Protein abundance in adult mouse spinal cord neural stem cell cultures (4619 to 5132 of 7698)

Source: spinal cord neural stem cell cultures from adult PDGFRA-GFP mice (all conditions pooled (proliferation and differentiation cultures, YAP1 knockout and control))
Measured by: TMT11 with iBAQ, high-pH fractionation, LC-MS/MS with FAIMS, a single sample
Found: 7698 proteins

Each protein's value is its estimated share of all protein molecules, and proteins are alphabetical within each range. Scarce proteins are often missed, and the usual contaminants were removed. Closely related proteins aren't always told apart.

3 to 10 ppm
2700097O09Rik
Aar2
Abcb10
Acad12
Acsl4
Adck2
Adcy6
Aggf1
Ago2
Akr1c13
Aktip
Aldh3b1
Alg13
Alkbh5
Als2
Amotl1
Angel2
Ankhd1
Ankrd28
Ankrd40
Antxr1
Ap1s2
Ap3s2
Ap4m1
Apbb1
Apc
Aptx
Araf
Arb2a
Arid2
Arih2
Arl15
Armc6
Armt1
Arnt2
Ascc2
Aspa
Ate1
Atp6ap2
Atpaf1
Aurkb
Aven
B3galnt1
Bag1
Banp
Bcat2
Bcr
Bicd1
Bin3
Birc5
Bmpr1a
Bmpr2
Bop1
Borcs6
Brat1
Brcc3
Brms1l
Btbd1
Bub1b
Calcoco1
Camk2a
Camsap1
Cbx4
Cc2d1a
Ccdc127
Ccm2
Ccnc
Ccnh
Ccnt1
Cdc37l1
Cdca5
Cdk9
Cebpz
Cep43
Cep97
Champ1
Chchd6
Chd8
Chrm3
Chst2
Cibar1
Cln3
Clptm1l
Cnot11
Cnot4
Coa8
Cog8
Coil
Col28a1
Comtd1
Cstb
Ctdnep1
Cutc
Cux1
Cwc27
D3Ertd751e
Dab2
Daglb
Dapk3
Daxx
Dcaf1
Dcaf7
Dcakd
Dcxr
Ddhd2
Ddx31
Ddx51
Ddx59
Dennd2b
Dennd5a
Dennd6a
Dffa
Dhx33
Dhx36
Dhx38
Diaph1
Dip2c
Dmac2
Dnaaf5
Dnajb14
Dnajc1
Dnajc21
Dner
Dnhd1
Dnmt3a
Dpf1
Dph7
E2f4
Ecsit
Ehd2
Eif2ak2
Eif4g3
Elk3
Eml2
Endod1
Epb41l5
Ercc4
Esf1
Esyt2
Etv4
Evi5
Exoc5
Exosc7
Faah
Fahd2a
Fam120b
Fam177a1
Fam181b
Fam8a1
Fam91a1
Fam98a
Fat1
Fbxl15
Fbxo25
Fbxo7
Fbxw17
Fbxw9
Fdx2
Fgfr3
Flvcr1
Fmnl2
Fndc3b
Focad
Fpgs
Frmd4a
Fut9
Galnt16
Garem2
Gemin8
Gga2
Ggact
Golga3
Golim4
Gpc4
Gpc6
Gpr37l1
Gprasp3
Gprc5b
Grm3
Gstk1
Gtf2h1
Gtf3c2
Gtpbp3
Gtse1
Gulp1
Haghl
Haus2
Haus5
Heatr1
Heatr6
Hgsnat
Homer1
Hs1bp3
Hspa1a
Htra1
Htt
Ifngr1
Ift122
Ift172
Ift43
Ift52
Ift81
Il18
Il6st
Ilrun
Ino80e
Inpp5f
Ints12
IntS13
Ints14
Ints8
Iqcb1
Irf2bp2
Isca1
Isg20l2
Itch
Itga9
Itpk1
Jmjd1c
Jund
Jup
Kcnip3
Kctd15
Kctd17
Kdm5c
Kif1b
Kifap3
Kxd1
Kyat3
Lamb2
Lamp1
Leng1
Letmd1
Lin37
Lin9
Lix1l
Lrch3
Lrig1
Lrp2
Lrrc20
Lrrc8a
Macir
Mad1l1
Mageh1
Magi1
Man1b1
Man2a1
Man2a2
Maneal
Map1b
Map2k7
Mapk8ip3
Mapk9
Mark2
Mcl1
Mdc1
Med1
Med10
Med24
Med8
Mettl9
Mex3a
Mff
Micu2
Mid1ip1
Mindy2
Mindy3
Mipep
Mkln1
Mkrn2
Mllt11
Mmaa
Mrpl34
Mrpl48
Mrpl54
Mrps21
Mtg1
Mtmr9
Mtpap
Mttp
Myadm
Myo16
N4bp1
Nat2
Ncapd3
Ncapg2
Ncaph2
Ncor2
Ndel1
Ndufaf5
Negr1
Neo1
Nfatc2ip
Nfkbib
Nip7
Nkrf
Nlrx1
Nmd3
Nmi
Nmnat1
Noc3l
Nop14
Notch1
Npr1
Nrgn
Nsmaf
Nsrp1
Nsun6
Nudt6
Ocrl
Ogfod1
Orc3
Ostm1
Pabir1
Pacsin3
Palld
Pank4
Pard3
Pcdhb19
Pcp4
Pdcd11
Pde12
Pdgfrb
Pdk1
Pdlim4
Peli1
Phospho2
Pi4ka
Pign
Pip5k1c
Pja2
Plat
Plcd4
Plch1
Plscr1
Plxdc2
Pml
Pole
Polr1e
Polr1g
Polr2i
Polr3b
Polr3c
Polrmt
Pom121
Pomt1
Ppip5k2
Ppp1r14c
Ppp1r2
Ppp1r37
Ppp1r9a
Ppp4c
Prkcq
Prmt7
Prpf39
Psme4
Q8C5K5, Uncharacterized protein CXorf38 homolog
Q8K207, Uncharacterized protein C1orf21 homolog
Q9CR55, UPF0547 protein C16orf87 homolog
Qrsl1
Rab32
Rad51ap1
Rangrf
Rasal2
Rbbp6
Rbpj
Rcbtb1
Rcc1l
Rcor1
Reep2
Reep3
Relch
Rfc3
Rfwd3
Rgp1
Riok1
Riox2
Rlig1
Rnaseh2c
Rnf141
Rnf170
Rnf5
Rnft1
Rnps1
Robo2
Rock1
Rogdi
Rps27l
Rragd
Sall2
Sav1
Sc5d
Scfd2
Scrn2
Selenoh
Selenos
Senp1
Setdb1
Sfswap
Siae
Siah1b/Siah1a
Sinhcaf
Slc15a2
Slc25a16
Slc25a51
Slc27a3
Slc30a9
Slc33a1
Slc6a8
Slc7a1
Slc7a11
Smg8
Smpdl3b
Snx17
Sox4
Spdl1
Sphk1
Sptlc2
Sqor
Srd5a3
St7
Stard3
Stim1
Stk11
Stk4
Sufu
Sugp2
Suz12
Svil
Synj1
Syvn1
Tab1
Tada1
Tada3
Taf5
Taf7
Taf8
Tatdn1
Tbc1d13
Tbc1d23
Tceanc2
Tcf25
Tdp1
Tefm
Tent2
Tfe3
Thada
Thoc3
Thoc5
Timm22
Timm29
Tln2
Tmed3
Tmem120a
Tmem143
Tmem175
Tmem222
Tmem63a
Tnks1bp1
Tnrc6a
Tnrc6b
Tomm40l
Top2b
Top3b
Tpgs1
Trim37
Trim44
Trim56
Trmt1
Trpc4ap
Trps1
Ttc5
Ttc9
Ttc9c
Ttpal
Tut1
Txlng
Tyms
Tyw5
Uba5
Ubac2
Ubl3
Ubr2
Unc119
Usp35
Utp23
Utp6
Uxt
Vangl1
Vash1
Vhl
Vps13c
Vps39
Vps50
Washc2
Wdr3
Wdr4
Wdr48
Wdr7
Wdr74
Wnt5a
Xrcc6
Xxylt1
Yae1d1
Yif1a
Yju2
Zbtb20
Zc2hc1a
Zc3h14
Zc3h18
Zc3hc1
Zdhhc5
Zhx2
Zmym2